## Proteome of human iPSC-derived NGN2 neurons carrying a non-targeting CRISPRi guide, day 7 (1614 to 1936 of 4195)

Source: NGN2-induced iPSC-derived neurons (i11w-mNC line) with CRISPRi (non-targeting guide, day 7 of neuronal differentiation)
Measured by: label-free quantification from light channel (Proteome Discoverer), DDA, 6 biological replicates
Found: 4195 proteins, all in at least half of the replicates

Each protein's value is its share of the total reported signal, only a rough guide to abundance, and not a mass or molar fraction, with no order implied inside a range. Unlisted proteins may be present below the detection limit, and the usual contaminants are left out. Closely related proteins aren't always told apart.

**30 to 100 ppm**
Gene	Accession	Protein name
AAK1	Q2M2I8	AP2-associated protein kinase 1
ACADSB	P45954	Short/branched chain specific acyl-CoA dehydrogenase, mitochondrial
ACOT13	Q9NPJ3	Acyl-coenzyme A thioesterase 13
ACSL1	P33121	Long-chain-fatty-acid--CoA ligase 1
ADK	P55263	Adenosine kinase
ADSL	P30566	Adenylosuccinate lyase
ADSS2	P30520	Adenylosuccinate synthetase isozyme 2
AGAP3	Q96P47	Arf-GAP with GTPase, ANK repeat and PH domain-containing protein 3
AGPS	O00116	Alkyldihydroxyacetonephosphate synthase, peroxisomal
AIMP2	Q13155	Aminoacyl tRNA synthase complex-interacting multifunctional protein 2
AK2	P54819	Adenylate kinase 2, mitochondrial
AK4	P27144	Adenylate kinase 4, mitochondrial
AKAP13	Q12802	A-kinase anchor protein 13
AKR1C1	Q04828	Aldo-keto reductase family 1 member C1
ANXA7	P20073	Annexin A7
AP1M1	Q9BXS5	AP-1 complex subunit mu-1
AP2S1	P53680	AP-2 complex subunit sigma
APLP1	P51693	Amyloid beta precursor like protein 1
ARF6	P62330	ADP-ribosylation factor 6
ARFGAP2	Q8N6H7	ADP-ribosylation factor GTPase-activating protein 2
ARHGAP1	Q07960	Rho GTPase-activating protein 1
ARL6IP1	Q15041	ADP-ribosylation factor-like protein 6-interacting protein 1
ARL6IP5	O75915	PRA1 family protein 3
ARL8A	Q96BM9	ADP-ribosylation factor-like protein 8A
ARMCX3	Q9UH62	Armadillo repeat-containing X-linked protein 3
ARPC5	O15511	Actin-related protein 2/3 complex subunit 5
ATAD1	Q8NBU5	Outer mitochondrial transmembrane helix translocase
ATAD3A	Q9NVI7	ATPase family AAA domain-containing protein 3A
ATP5F1D	P30049	ATP synthase F(1) complex subunit delta, mitochondrial
ATP5ME	P56385	ATP synthase F(0) complex subunit e, mitochondrial
ATP5MJ	P56378	ATP synthase F(0) complex subunit j, mitochondrial
ATP5MK	Q96IX5	ATP synthase F(0) complex subunit k, mitochondrial
ATP6V1D	Q9Y5K8	V-type proton ATPase subunit D
BAG5	Q9UL15	BAG family molecular chaperone regulator 5
BAG6	P46379	Large proline-rich protein BAG6
BAX	Q07812	Apoptosis regulator BAX
BAZ1A	Q9NRL2	Bromodomain adjacent to zinc finger domain protein 1A
BRD3	Q15059	Bromodomain-containing protein 3
BTF3	P20290	Transcription factor BTF3
CBS	P35520	Cystathionine beta-synthase
CCDC186	Q7Z3E2	Coiled-coil domain-containing protein 186
CD276	Q5ZPR3	CD276 antigen
CD81	P60033	CD81 antigen
CDIPT	O14735	CDP-diacylglycerol--inositol 3-phosphatidyltransferase
CEP41	Q9BYV8	Centrosomal protein of 41 kDa
CFDP1	Q9UEE9	Craniofacial development protein 1
CGGBP1	Q9UFW8	CGG triplet repeat-binding protein 1
CHAMP1	Q96JM3	Chromosome alignment-maintaining phosphoprotein 1
CHCHD3	Q9NX63	MICOS complex subunit MIC19
CHMP1B	Q7LBR1	Charged multivesicular body protein 1b
CHMP2A	O43633	Charged multivesicular body protein 2a
CIAO1	O76071	Probable cytosolic iron-sulfur protein assembly protein CIAO1
CIAPIN1	Q6FI81	Anamorsin
CLPP	Q16740	ATP-dependent Clp protease proteolytic subunit, mitochondrial
CNPY2	Q9Y2B0	Protein canopy homolog 2
COL6A1	P12109	Collagen alpha-1(VI) chain
COX5B	P10606	Cytochrome c oxidase subunit 5B, mitochondrial
CPS1	P31327	Carbamoyl-phosphate synthase [ammonia], mitochondrial
CPSF2	Q9P2I0	Cleavage and polyadenylation specificity factor subunit 2
CPSF3	Q9UKF6	Cleavage and polyadenylation specificity factor subunit 3
CSK	P41240	Tyrosine-protein kinase CSK
CSNK1A1	P48729	Casein kinase I isoform alpha
CSTF3	Q12996	Cleavage stimulation factor subunit 3
CUL4B	Q13620	Cullin-4B
CYB5B	O43169	Cytochrome b5 type B
CYFIP2	Q96F07	Cytoplasmic FMR1-interacting protein 2
DACH1	Q9UI36	Dachshund homolog 1
DAP3	P51398	Small ribosomal subunit protein mS29
DCTN3	O75935	Dynactin subunit 3
DCTN5	Q9BTE1	Dynactin subunit 5
DCUN1D1	Q96GG9	DCN1-like protein 1
DDX23	Q9BUQ8	Probable ATP-dependent RNA helicase DDX23
DDX24	Q9GZR7	ATP-dependent RNA helicase DDX24
DDX27	Q96GQ7	Probable ATP-dependent RNA helicase DDX27
DDX41	Q9UJV9	Probable ATP-dependent RNA helicase DDX41
DHRS7	Q9Y394	Dehydrogenase/reductase SDR family member 7
DHTKD1	Q96HY7	2-oxoadipate dehydrogenase complex component E1
DIP2B	Q9P265	Disco-interacting protein 2 homolog B
DIS3L2	Q8IYB7	DIS3-like exonuclease 2
DLG3	Q92796	Disks large homolog 3
DPF2	Q92785	Zinc finger protein ubi-d4
DRAP1	Q14919	Dr1-associated corepressor
DRG1	Q9Y295	Developmentally-regulated GTP-binding protein 1
DYNLRB1	Q9NP97	Dynein light chain roadblock-type 1
EBF1	Q9UH73	Transcription factor COE1
EBF3	Q9H4W6	Transcription factor COE3
EI24	O14681	Etoposide-induced protein 2.4 homolog
EIF2B3	Q9NR50	Translation initiation factor eIF2B subunit gamma
EIF2B5	Q13144	Translation initiation factor eIF2B subunit epsilon
EMC1	Q8N766	ER membrane protein complex subunit 1
EMC3	Q9P0I2	ER membrane protein complex subunit 3
EMD	P50402	Emerin
ENO3	P13929	Beta-enolase
ERLIN2	O94905	Erlin-2
ERO1A	Q96HE7	ERO1-like protein alpha
EXOC2	Q96KP1	Exocyst complex component 2
EXOC7	Q9UPT5	Exocyst complex component 7
EXOSC10	Q01780	Exosome complex component 10
FAF2	Q96CS3	FAS-associated factor 2
FAHD1	Q6P587	Oxaloacetate tautomerase FAHD1, mitochondrial
FAHD2A	Q96GK7	Oxaloacetate tautomerase FAHD2A, mitochondrial
FAM50A	Q14320	Protein FAM50A
FARP1	Q9Y4F1	FERM, ARHGEF and pleckstrin domain-containing protein 1
FKBP5	Q13451	Peptidyl-prolyl cis-trans isomerase FKBP5
FLII	Q13045	Protein flightless-1 homolog
FYN	P06241	Tyrosine-protein kinase Fyn
GABARAPL2	P60520	Gamma-aminobutyric acid receptor-associated protein-like 2
GALK1	P51570	Galactokinase
GCDH	Q92947	Glutaryl-CoA dehydrogenase, mitochondrial
GGCT	O75223	Gamma-glutamylcyclotransferase
GIT1	Q9Y2X7	ARF GTPase-activating protein GIT1
GLIPR2	Q9H4G4	Golgi-associated plant pathogenesis-related protein 1
GM2A	P17900	Ganglioside GM2 activator
GMFB	P60983	Glia maturation factor beta
GNA11	P29992	Guanine nucleotide-binding protein subunit alpha-11
GNPDA1	P46926	Glucosamine-6-phosphate deaminase 1
GOLGA3	Q08378	Golgin subfamily A member 3
GORASP2	Q9H8Y8	Golgi reassembly-stacking protein 2
GRPEL1	Q9HAV7	GrpE protein homolog 1, mitochondrial
GTF2F2	P13984	General transcription factor IIF subunit 2
H3C15	Q71DI3	Histone H3.2
HDAC6	Q9UBN7	Protein deacetylase HDAC6
HEXB	P07686	Beta-hexosaminidase subunit beta
HIBADH	P31937	3-hydroxyisobutyrate dehydrogenase, mitochondrial
HINT3	Q9NQE9	Adenosine 5'-monophosphoramidase HINT3
HIP1	O00291	Huntingtin-interacting protein 1
HM13	Q8TCT9	Signal peptide peptidase
HMGN5	P82970	High mobility group nucleosome-binding domain-containing protein 5
HPRT1	P00492	Hypoxanthine-guanine phosphoribosyltransferase
HSPA13	P48723	Heat shock 70 kDa protein 13
HSPA4L	O95757	Heat shock 70 kDa protein 4L
IDH3B	O43837	Isocitrate dehydrogenase [NAD] subunit beta, mitochondrial
IDH3G	P51553	Isocitrate dehydrogenase [NAD] subunit gamma, mitochondrial
IDI1	Q13907	Isopentenyl-diphosphate Delta-isomerase 1
ITPK1	Q13572	Inositol-tetrakisphosphate 1-kinase
JPT1	Q9UK76	Jupiter microtubule associated homolog 1
KATNAL1	Q9BW62	Katanin p60 ATPase-containing subunit A-like 1
KPNA4	O00629	Importin subunit alpha-3
LANCL2	Q9NS86	LanC-like protein 2
LAP3	P28838	Cytosol aminopeptidase
LAS1L	Q9Y4W2	Ribosomal biogenesis protein LAS1L
LIMA1	Q9UHB6	LIM domain and actin-binding protein 1
LIPA	P38571	Lysosomal acid lipase/cholesteryl ester hydrolase
LLGL1	Q15334	Lethal(2) giant larvae protein homolog 1
LMNA	P02545	Prelamin-A/C
LPCAT1	Q8NF37	Lysophosphatidylcholine acyltransferase 1
LRCH1	Q9Y2L9	Leucine-rich repeat and calponin homology domain-containing protein 1
LRRC8A	Q8IWT6	Volume-regulated anion channel subunit LRRC8A
LSM8	O95777	U6 snRNA-associated Sm-like protein LSm8
MAP1LC3A	Q9H492	Microtubule-associated protein 1 light chain 3 alpha
MAP2K1	Q02750	Dual specificity mitogen-activated protein kinase kinase 1
MAP2K6	P52564	Dual specificity mitogen-activated protein kinase kinase 6
MCM7	P33993	DNA replication licensing factor MCM7
MDN1	Q9NU22	Midasin
METAP2	P50579	Methionine aminopeptidase 2
MICALL1	Q8N3F8	MICAL-like protein 1
MSH2	P43246	DNA mismatch repair protein Msh2
MSI2	Q96DH6	RNA-binding protein Musashi homolog 2
MTA1	Q13330	Metastasis-associated protein MTA1
MTAP	Q13126	S-methyl-5'-thioadenosine phosphorylase
MVD	P53602	Diphosphomevalonate decarboxylase
MVK	Q03426	Mevalonate kinase
NAA10	P41227	N-alpha-acetyltransferase 10
NAT14	Q8WUY8	Probable N-acetyltransferase 14
NAXE	Q8NCW5	NAD(P)H-hydrate epimerase
NCK2	O43639	Cytoplasmic protein NCK2
NDUFA12	Q9UI09	NADH dehydrogenase [ubiquinone] 1 alpha subcomplex subunit 12
NDUFA4	O00483	Cytochrome c oxidase subunit NDUFA4
NDUFA8	P51970	NADH dehydrogenase [ubiquinone] 1 alpha subcomplex subunit 8
NDUFS4	O43181	NADH dehydrogenase [ubiquinone] iron-sulfur protein 4, mitochondrial
NDUFS7	O75251	NADH dehydrogenase [ubiquinone] iron-sulfur protein 7, mitochondrial
NHEJ1	Q9H9Q4	Non-homologous end-joining factor 1
NOVA1	P51513	RNA-binding protein Nova-1
NTPCR	Q9BSD7	Cancer-related nucleoside-triphosphatase
NUDCD1	Q96RS6	NudC domain-containing protein 1
OXR1	Q8N573	Oxidation resistance protein 1
PACS1	Q6VY07	Phosphofurin acidic cluster sorting protein 1
PALM	O75781	Paralemmin-1
PBRM1	Q86U86	Protein polybromo-1
PCNP	Q8WW12	PEST proteolytic signal-containing nuclear protein
PDHX	O00330	Pyruvate dehydrogenase protein X component, mitochondrial
PEG10	Q86TG7	Retrotransposon-derived protein PEG10
PES1	O00541	Pescadillo homolog
PFKP	Q01813	ATP-dependent 6-phosphofructokinase, platelet type
PGM2	Q96G03	Phosphopentomutase
PGM3	O95394	Phosphoacetylglucosamine mutase
PHC2	Q8IXK0	Polyhomeotic-like protein 2
PHF14	O94880	PHD finger protein 14
PHF5A	Q7RTV0	PHD finger-like domain-containing protein 5A
PHF6	Q8IWS0	PHD finger protein 6
PHYHIPL	Q96FC7	Phytanoyl-CoA hydroxylase-interacting protein-like
PIP4P2	Q8N4L2	Type 2 phosphatidylinositol 4,5-bisphosphate 4-phosphatase
PLRG1	O43660	Pleiotropic regulator 1
PMPCA	Q10713	Mitochondrial-processing peptidase subunit alpha
POLDIP2	Q9Y2S7	Polymerase delta-interacting protein 2
POLR2H	P52434	DNA-directed RNA polymerases I, II, and III subunit RPABC3
POU3F2	P20265	POU domain, class 3, transcription factor 2
PPAT	Q06203	Amidophosphoribosyltransferase
PPID	Q08752	Peptidyl-prolyl cis-trans isomerase D
PPP1R17	O96001	Protein phosphatase 1 regulatory subunit 17
PPP1R21	Q6ZMI0	Protein phosphatase 1 regulatory subunit 21
PPP1R8	Q12972	Nuclear inhibitor of protein phosphatase 1
PPP2CA	P67775	Serine/threonine-protein phosphatase 2A catalytic subunit alpha isoform
PPP2R5B	Q15173	Serine/threonine-protein phosphatase 2A 56 kDa regulatory subunit beta isoform
PPP2R5E	Q16537	Serine/threonine-protein phosphatase 2A 56 kDa regulatory subunit epsilon isoform
PPP3CB	P16298	Serine/threonine-protein phosphatase 2B catalytic subunit beta isoform
PPP3R1	P63098	Calcineurin subunit B type 1
PPP6C	O00743	Serine/threonine-protein phosphatase 6 catalytic subunit
PPT1	P50897	Palmitoyl-protein thioesterase 1
PRAF2	O60831	PRA1 family protein 2
PRDX4	Q13162	Peroxiredoxin-4
PRKACA	P17612	cAMP-dependent protein kinase catalytic subunit alpha
PRPF38A	Q8NAV1	Pre-mRNA-splicing factor 38A
PRPF4	O43172	U4/U6 small nuclear ribonucleoprotein Prp4
PRPH	P41219	Peripherin
PRPSAP2	O60256	Phosphoribosyl pyrophosphate synthase-associated protein 2
PSMD10	O75832	26S proteasome non-ATPase regulatory subunit 10
PSMD5	Q16401	26S proteasome non-ATPase regulatory subunit 5
PTP4A2	Q12974	Protein tyrosine phosphatase type IVA 2
PUM1	Q14671	Pumilio homolog 1
PUM2	Q8TB72	Pumilio homolog 2
PYCR2	Q96C36	Pyrroline-5-carboxylate reductase 2
PYM1	Q9BRP8	Partner of Y14 and mago
RAB1B	Q9H0U4	Ras-related protein Rab-1B
RAB35	Q15286	Ras-related protein Rab-35
RAB8B	Q92930	Ras-related protein Rab-8B
RANBP3	Q9H6Z4	Ran-binding protein 3
RANBP6	O60518	Ran-binding protein 6
RBBP7	Q16576	Histone-binding protein RBBP7
RBM12B	Q8IXT5	RNA-binding protein 12B
RBM17	Q96I25	Splicing factor 45
RBM4	Q9BWF3	RNA-binding protein 4
RBMXL1	Q96E39	RNA binding motif protein, X-linked-like-1
RBP1	P09455	Retinol-binding protein 1
RCOR2	Q8IZ40	REST corepressor 2
REEP2	Q9BRK0	Receptor expression-enhancing protein 2
REEP5	Q00765	Receptor expression-enhancing protein 5
RGS10	O43665	Regulator of G-protein signaling 10
RHEB	Q15382	GTP-binding protein Rheb
RHOT1	Q8IXI2	Mitochondrial Rho GTPase 1
RNPEP	Q9H4A4	Aminopeptidase B
RNPS1	Q15287	RNA-binding protein with serine-rich domain 1
RPA3	P35244	Replication protein A 14 kDa subunit
RPS27L	Q71UM5	Ribosomal protein eS27-like
RRAGC	Q9HB90	Ras-related GTP-binding protein C
RRS1	Q15050	Ribosome biogenesis regulatory protein homolog
RSRC2	Q7L4I2	Arginine/serine-rich coiled-coil protein 2
RTL8B	Q17RB0	Retrotransposon Gag-like protein 8B
SART1	O43290	U4/U6.U5 tri-snRNP-associated protein 1
SCAMP3	O14828	Secretory carrier-associated membrane protein 3
SCCPDH	Q8NBX0	Saccharopine dehydrogenase-like oxidoreductase
SDHB	P21912	Succinate dehydrogenase [ubiquinone] iron-sulfur subunit, mitochondrial
SEC11A	P67812	Signal peptidase complex catalytic subunit SEC11A
SEC23B	Q15437	Protein transport protein Sec23B
SEC61B	P60468	Protein transport protein Sec61 subunit beta
SEC62	Q99442	Translocation protein SEC62
SESTD1	Q86VW0	SEC14 domain and spectrin repeat-containing protein 1
SETDB1	Q15047	Histone-lysine N-methyltransferase SETDB1
SF3B6	Q9Y3B4	Splicing factor 3B subunit 6
SHOC2	Q9UQ13	Leucine-rich repeat protein SHOC-2
SIN3A	Q96ST3	Paired amphipathic helix protein Sin3a
SLC1A4	P43007	Neutral amino acid transporter A
SLC25A10	Q9UBX3	Mitochondrial dicarboxylate carrier
SLC30A7	Q8NEW0	Zinc transporter 7
SLC7A5	Q01650	Large neutral amino acids transporter small subunit 1
SMARCB1	Q12824	SWI/SNF-related matrix-associated actin-dependent regulator of chromatin subfamily B member 1
SMS	P52788	Spermine synthase
SNRPC	P09234	U1 small nuclear ribonucleoprotein C
SNW1	Q13573	SNW domain-containing protein 1
SNX3	O60493	Sorting nexin-3
SNX4	O95219	Sorting nexin-4
SPAG9	O60271	C-Jun-amino-terminal kinase-interacting protein 4
SPECC1L	Q69YQ0	Cytospin-A
SRGAP3	O43295	SLIT-ROBO Rho GTPase-activating protein 3
SRP72	O76094	Signal recognition particle subunit SRP72
SSR4	P51571	Translocon-associated protein subunit delta
STT3B	Q8TCJ2	Dolichyl-diphosphooligosaccharide--protein glycosyltransferase subunit STT3B
STX12	Q86Y82	Syntaxin-12
STX1A	Q16623	Syntaxin-1A
STX7	O15400	Syntaxin-7
SUMO2	P61956	Small ubiquitin-related modifier 2
SUPT6H	Q7KZ85	Transcription elongation factor SPT6
SYMPK	Q92797	Symplekin
TAGLN2	P37802	Transgelin-2
TBC1D24	Q9ULP9	TBC1 domain family member 24
TERF2IP	Q9NYB0	Telomeric repeat-binding factor 2-interacting protein 1
THOC3	Q96J01	THO complex subunit 3
THUMPD1	Q9NXG2	THUMP domain-containing protein 1
TIA1	P31483	Cytotoxic granule associated RNA binding protein TIA1
TM9SF3	Q9HD45	Transmembrane 9 superfamily member 3
TMA7	Q9Y2S6	Translation machinery-associated protein 7
TMED4	Q7Z7H5	Transmembrane emp24 domain-containing protein 4
TMEM163	Q8TC26	Transmembrane protein 163
TMEM167A	Q8TBQ9	Protein kish-A
TMEM30A	Q9NV96	Cell cycle control protein 50A
TMPO	P42166	Lamina-associated polypeptide 2, isoform alpha
TP53I3	Q53FA7	Quinone oxidoreductase PIG3
TPD52	P55327	Tumor protein D52
TPM2	P07951	Tropomyosin beta chain
TRIM3	O75382	Tripartite motif-containing protein 3
TRIP12	Q14669	E3 ubiquitin-protein ligase TRIP12
TSFM	P43897	Elongation factor Ts, mitochondrial
TSN	Q15631	Translin
TUSC3	Q13454	Dolichyl-diphosphooligosaccharide--protein glycosyltransferase subunit TUSC3
UBXN1	Q04323	UBX domain-containing protein 1
UCHL5	Q9Y5K5	Ubiquitin carboxyl-terminal hydrolase isozyme L5
UFD1	Q92890	Ubiquitin recognition factor in ER-associated degradation protein 1
UMPS	P11172	Uridine 5'-monophosphate synthase
UQCRQ	O14949	Cytochrome b-c1 complex subunit 8
USP10	Q14694	Ubiquitin carboxyl-terminal hydrolase 10
USP11	P51784	Ubiquitin carboxyl-terminal hydrolase 11
USP39	Q53GS9	Ubiquitin carboxyl-terminal hydrolase 39
VANGL2	Q9ULK5	Vang-like protein 2
VPS25	Q9BRG1	Vacuolar protein-sorting-associated protein 25
VPS36	Q86VN1	Vacuolar protein-sorting-associated protein 36
VPS4A	Q9UN37	Vacuolar protein sorting-associated protein 4A
WASHC5	Q12768	WASH complex subunit 5
WBP11	Q9Y2W2	WW domain-binding protein 11
WDR77	Q9BQA1	Methylosome protein WDR77
WIPI2	Q9Y4P8	WD repeat domain phosphoinositide-interacting protein 2
XPR1	Q9UBH6	Solute carrier family 53 member 1
XRN2	Q9H0D6	5'-3' exoribonuclease 2
ZNF638	Q14966	Zinc finger protein 638